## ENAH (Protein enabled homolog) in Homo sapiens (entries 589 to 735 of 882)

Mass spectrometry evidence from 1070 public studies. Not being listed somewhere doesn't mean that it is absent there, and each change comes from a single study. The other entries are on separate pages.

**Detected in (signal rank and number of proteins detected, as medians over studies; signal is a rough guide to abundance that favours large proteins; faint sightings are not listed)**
- intestinal epithelial cell monolayers: rank 3200 of 5500 (1 study)
- PEO1 cells: rank 3400 of 6300 (1 study)
- kidney: rank 3300 of 5400 (2 studies, 2300 to 4200)
- intestinal organoid monolayers (Homo sapiens with microbial community): rank 3500 of 6300 (1 study)
- colorectal adenoma: rank 3200 of 5200 (2 studies, 3000 to 3400)
- OCI-AML3 cells: rank 2900 of 4300 (1 study)
- skeletal muscle: rank 3000 of 4400 (2 studies, 2900 to 3100)
- lung microvascular endothelial cells: rank 3100 of 4600 (1 study)
- sperm: rank 3300 of 5000 (3 studies, 2700 to 5500)
- liver: rank 3400 of 5300 (4 studies, 3100 to 4300)
- MDA-MB-231-LM2 cells: rank 3500 of 5600 (1 study)
- transplanted colon organoids: rank 3300 of 4700 (1 study)
- Jurkat cells: rank 4200 of 7500 (7 studies, 2700 to 5100)
- placenta barrier model: rank 4000 of 7000 (1 study)
- RS4;11 cells: rank 3700 of 5800 (1 study)
- SET-2 cells: rank 3700 of 5900 (1 study)
- cultured cancer cells: rank 4500 of 8300 (1 study)
- pelvis: rank 3600 of 5400 (1 study)
- Mono-Mac-6 cells: rank 3800 of 6000 (1 study)
- peripheral blood mononuclear cells: rank 3800 of 5900 (1 study)
- temporal cortex: rank 3600 of 5300 (1 study)
- MM6 cells: rank 3800 of 5900 (1 study)
- HL-60 cells: rank 3900 of 5900 (1 study)
- EGI-1 cells: rank 3900 of 5800 (1 study)
- U1 cells (Homo sapiens with Human immunodeficiency virus 1): rank 4100 of 6400 (1 study)
- jejunal enterocytes: rank 4200 of 6200 (1 study)
- HMy2.C1R cells: rank 4800 of 7700 (1 study)
- CD34+ hematopoietic stem/progenitor cells: rank 4700 of 7000 (1 study)
- iPSC-derived macrophages: rank 5400 of 9100 (1 study)

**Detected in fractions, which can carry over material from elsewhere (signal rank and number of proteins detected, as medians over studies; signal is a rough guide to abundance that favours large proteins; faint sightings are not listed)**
- endothelial cell-pericyte junctions, cell-cell junctions: rank 58 of 630 (1 study)
- iPSC-derived astrocytes, extracellular vesicles: rank 260 of 3600 (1 study)
- Huh7 cells, cytoplasm: rank 350 of 5700 (1 study)
- HEK293T cells, gel filtration complex fractions: rank 220 of 1500 (1 study)
- iPSC-derived astrocytes, extracellular vesicles (Homo sapiens with JC polyomavirus): rank 390 of 3600 (1 study)
- BEAS-2B cells, nucleus: rank 390 of 3600 (1 study)
- H522 cells, culture medium: rank 240 of 1300 (1 study)
- LN-308 cells, culture medium: rank 230 of 1100 (1 study)
- HEK293T cells, extracellular vesicles: rank 510 of 4200 (1 study)
- fibroblasts, organelles (Homo sapiens with Murine respirovirus): rank 660 of 6700 (1 study)
- fibroblasts, organelles: rank 700 of 6700 (1 study)
- MDA-MB-231 cells, extracellular vesicles: rank 400 of 2000 (1 study)
- fibroblasts, nucleus (Homo sapiens with Murine respirovirus): rank 720 of 6600 (1 study)
- fibroblasts, nucleus: rank 720 of 6600 (1 study)
- foreskin fibroblasts, cytoplasm: rank 700 of 5900 (1 study)
- iPSC-derived cardiac fibroblast matrix, decellularized extracellular matrix: rank 700 of 5700 (1 study)
- naive pluripotent stem cells, chromatin: rank 700 of 5600 (1 study)
- hippocampus, RIPA buffer extract: rank 610 of 4200 (1 study)
- engineered vascular tissue, soluble extract: rank 910 of 8100 (1 study)
- HEK293 cells, cytosol: rank 620 of 3500 (1 study)
- stem cells from human exfoliated deciduous teeth, culture medium: rank 480 of 2100 (1 study)
- RPE1 cells, DNA-protein cross-links: rank 500 of 2200 (1 study)
- glioblastoma cells, mitochondria-associated membranes: rank 940 of 7500 (1 study)
- HD-MB03 cells, nucleus: rank 510 of 2200 (1 study)
- fetal cortex cerebroids, soluble ECM fraction: rank 620 of 2800 (1 study)
- HEK293 cells, soluble fraction: rank 780 of 4300 (1 study)
- Huh7 cells, nucleus: rank 800 of 4200 (1 study)
- cancer-associated fibroblasts, culture medium: rank 780 of 4100 (1 study)
- HCT116 cells, membranes: rank 770 of 3800 (1 study)
- hippocampus, lysis buffer extract: rank 820 of 4300 (1 study)
- Expi293F cells, extracellular vesicles: rank 680 of 2900 (1 study)
- HEK293F cells, cytoplasm: rank 970 of 5700 (1 study)
- Jurkat cells, nucleus: rank 570 of 1900 (1 study)
- MIA PaCa-2 cells, culture medium: rank 680 of 2600 (1 study)
- HEK293T cells, microsomes: rank 1100 of 6400 (1 study)
- U2OS cells, microtubule-enriched residue: rank 710 of 2800 (1 study)
- fibroblasts, mitochondria: rank 680 of 2300 (1 study)
- LAPC-4 cells, extracellular vesicles: rank 1100 of 5600 (1 study)
- HIPEC cells, extracellular vesicles: rank 670 of 2200 (1 study)
- HEK293 cells, culture medium: rank 720 of 2500 (1 study)
- lung cancer cell lines, culture medium: rank 1000 of 4100 (1 study)
- A549 cells, early endosomes (Homo sapiens with Influenza A virus): rank 1400 of 7400 (1 study)
- HEK293 cells, mitochondria: rank 940 of 3400 (3 studies, 610 to 1300)
- HEK293F cells, nucleus: rank 1200 of 5100 (1 study)
- iPSC-derived astrocytes, culture medium: rank 920 of 3100 (1 study)
- BEAS-2B cells, cytoplasm: rank 1000 of 3800 (1 study)
- pancreatic cancer cell lines, culture medium: rank 1100 of 4100 (1 study)
- kidney organoids, cellular fraction: rank 1100 of 4100 (1 study)
- HEK293 cells, nucleoplasm: rank 1100 of 4000 (1 study)
- ASC52telo cells, extracellular vesicles: rank 1100 of 3700 (1 study)
- engineered vascular tissue, ECM-enriched extract (guanidine): rank 1600 of 7800 (1 study)
- IMR-90 cells, soluble fraction: rank 1500 of 7100 (1 study)
- IMR-5 cells, plasma membrane: rank 1300 of 4500 (1 study)
- HBEC34-KT cells, culture medium: rank 1500 of 5000 (1 study)
- A549 cells, late endosomes (Homo sapiens with Influenza A virus): rank 2100 of 7200 (1 study)

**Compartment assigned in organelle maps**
- cytoplasm: MRC-5 cells, fibroblasts, liver
- cytosol: U2OS cells, SGBS adipocytes, SGBS preadipocytes

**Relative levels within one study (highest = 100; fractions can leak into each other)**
- biliary tract cancer cell lines 100, central nervous system cancer cell lines 99, liver cancer cell lines 84, soft tissue cancer cell lines 84, down to haematopoietic and lymphoid cancer cell lines 20
- HCC1187 cells 100, HCC1954 cells 61, HCC1937 cells 61, HCC1569 cells 58, down to MCF7 cells 34
- HCC38 cells 100, MDA-MB-157 cells 69, BT-20 cells 64, HCC1143 cells 59, down to MCF7 cells 33
- HCC1599 cells 100, HCC1937 cells 98, HCC2157 cells 67, MDA-MB-468 cells 60, down to MDA-MB-231 cells 40
- hepatic stellate cells 100, liver sinusoidal endothelial cells 13, hepatocytes 1, Kupffer cells 1
- induced pluripotent stem cells 100, RKO cells 40, HT-29 cells 25
- HEL92.1.7 cells 100, SET-2 cells 63, RS4;11 cells 62, MM6 cells 60, down to THP-1 cells 21
- SH-4 cells 100, A375 cells 65, SK-MEL-1 cells 40, SK-MEL-3 cells 35, down to G-361 cells 13
- ALL-PO cells 100, 697 cells 93, Kasumi-2 cells 59, HAL-01 cells 52, down to COG-LL-394h cells 11
- COR-L24 cells 100, TT cells 43, KYSE-270 cells 33, SU.86.86 cells 14
- embryonic stem cells 100, 2102Ep cells 37, foreskin fibroblasts 16
- iPSC-derived endothelial cells 100, induced pluripotent stem cells 98, HUVEC 19
- HEK293T cells 100, SK-N-AS cells 92, CAL-33 cells 47, Jurkat cells 6
- skull 100, vertebra 76, pelvis 28
- white adipose tissue 100, stromal vascular fraction 91, adipocytes 28
- HEK293T cells 100, U2OS cells 97, HCT116 cells 54, RPE1 cells 52
- Hep3B cells 100, SNU-182 cells 100, Huh7 cells 87, SNU-387 cells 53, down to HepG2 cells 24
- NCI-H1975 cells 100, NCI-H2030 cells 48, A431 cells 48, SK-MEL-2 cells 42, down to Jurkat cells 7
- cancer-associated fibroblasts culture medium 100, lung cancer cell lines culture medium 74, pancreatic cancer cell lines culture medium 61, colorectal cancer cell lines culture medium 54
- MIA PaCa-2 cells 100, PANC-1 cells 88, HPAC cells 57, AsPC-1 cells 50, down to Panc 10.05 cells 40
- A549 cells 100, U2OS cells 91, HEK293 cells 76, GAMG cells 44, down to K562 cells 2
- Hep3B cells 100, SNU-182 cells 100, Huh7 cells 88, SNU-387 cells 53, down to HepG2 cells 24
- GIN31 cells 100, astrocytes 74, GIN8 cells 42
- NIH:OVCAR-3 cells 100, KURAMOCHI cells 82, A2780 cells 64, JHOC-5 cells 63, down to ES-2 cells 24
- BT-549 cells 100, MCF10A cells 82, MDA-MB-231 cells 13
- fractions of HEK293T cells: whole 100, microsomes 73, SEC61b-positive ER membrane vesicles 43

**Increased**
- human A549 lung adenocarcinoma cells; dexamethasone (1 µM, 48 h) vs untreated: 1.6-fold (n=4)
- surgically resected breast tissue from patients with triple-negative breast cancer; triple-negative breast tumor vs matched adjacent non-tumor tissue: 2.1-fold (n=9)
- human Calu-3 cells; SARS-CoV-2 infection (24 h) vs mock: 1.7-fold (n=3)
- human cerebral organoids derived from stem cells; day 70 vs day 0 of differentiation: 1.3-fold (n=4)
- human HCC827 lung adenocarcinoma cells; gefitinib-resistant HCC827/GR vs parental HCC827: 2.1-fold (n=3)
- urea-soluble insoluble fraction of human HEK293 cells transfected with huntingtin exon 1 constructs; Httex1 72Q-GFP vs GFP alone: 33-fold (n=3)
- human HEK293 cells; SDHA knockout vs control: 1.5-fold (n=3)
- extracellular vesicles from human HEK-293T cells; TSPAN2 overexpression vs CD63 overexpression: 1.7-fold (n=3)
- hepatic progenitor cells (day 9 of differentiation) derived from human embryonic stem cells; HNF4A DNA-binding domain deletion vs wild type, at day 9: 1.5-fold (n=4)
- human HT-29 colorectal adenocarcinoma cells; 25 µM mitragynine (24 h) vs DMSO vehicle: 2-fold (n=5)
- human hTERT RPE-1 retinal pigment epithelial cells; ionizing radiation-induced senescence vs proliferating cells: 2-fold (n=4)
- human induced pluripotent stem cells 201B7 vs human dermal fibroblasts HDF1388 in culture; iPSC 201B7 vs parental dermal fibroblasts: 3-fold (n=3)
- decellularized extracellular matrix deposited by iPSC-derived cardiac fibroblasts; pro-fibrotic conditions (no bFGF, higher seeding density) vs control (bFGF): 3.1-fold (n=3)
- human K562 chronic myeloid leukemia cells and their imatinib-resistant derivative ImR; imatinib-resistant ImR vs parental K562, both drug-free: 12-fold (n=4)
- liver tissue from patients with hepatocellular carcinoma; hepatocellular carcinoma tumor vs adjacent non-tumor tissue: 6.8-fold (n=124)
- liver tissue of hepatocellular carcinoma patients; hepatocellular carcinoma tumor vs matched adjacent non-tumor tissue: 3.6-fold (n=8)
- human LUHMES cells differentiated towards neurons in culture; day 15 of differentiation vs day 0, wild type: 1.9-fold (n=3)
- human MDA-MB-231 breast cancer cells; palbociclib (7 days) vs DMSO, serum-free medium for the last 24 h: 1.3-fold (n=3)
- serum-free culture medium of human MDA-MB-231 breast cancer cells; palbociclib (7 days) vs DMSO: 1.3-fold (n=3)
- human OCI-Ly7 diffuse large B cell lymphoma cells; EZH2 inhibitor vs DMSO: 2-fold (n=4)
- human OCI-Ly8 diffuse large B cell lymphoma cells; EZH2 inhibitor vs DMSO: 3.3-fold (n=4)
- human OCI-Ly8 diffuse large B cell lymphoma cells; DOT1L inhibitor plus EZH2 inhibitor vs DMSO: 4.1-fold (n=4)
- formalin-fixed paraffin-embedded pancreas tissue from people; acinar cell carcinoma vs normal: 1.9-fold (n=9)
- formalin-fixed paraffin-embedded pancreas tissue from people; pancreatoblastoma vs normal: 2.1-fold (n=9)
- formalin-fixed paraffin-embedded pancreas tissue from people; pancreatic ductal adenocarcinoma vs normal: 2.1-fold (n=9)
- human PaTu-8902 pancreatic cancer cells; 500 nM brequinar (7 days) vs DMSO: 1.6-fold (n=3)
- human PaTu-8902 pancreatic cancer cells; 5 uM brequinar (7 days) vs DMSO: 2.1-fold (n=3)
- human ReNcell neural stem cells differentiated into neurons; day 3 vs day 0 of neuronal induction, 2D culture: 1.3-fold (n=2)
- human ReNcell neural stem cells differentiated into neurons; day 8 vs day 0 of neuronal induction, 2D culture: 1.7-fold (n=2)
- human induced pluripotent stem cell-derived retinal pigment epithelium monolayers; 12 h after enzymatic dissociation vs undissociated monolayer: 1.4-fold (n=3)
- human induced pluripotent stem cell-derived retinal pigment epithelium monolayers; 48 h after enzymatic dissociation vs undissociated monolayer: 1.8-fold (n=3)
- human RPE1 cells arrested in G1 with palbociclib; palbociclib 6 days vs 2 days: 1.5-fold (n=3)
- human RPE1 cells arrested in G1 with palbociclib; palbociclib alone (enlarged) vs palbociclib plus Torin1 for 6 days: 1.7-fold (n=3)
- human RPE1 cells arrested in G1 with palbociclib; enlarged cells vs contact-inhibited cells, both in palbociclib for 6 days: 1.4-fold (n=3)
- uterine fibroid tissue from women undergoing surgery vs uterine myometrium tissue from women undergoing surgery for uterine fibroids; fibroid vs myometrium: 1.4-fold (n=39)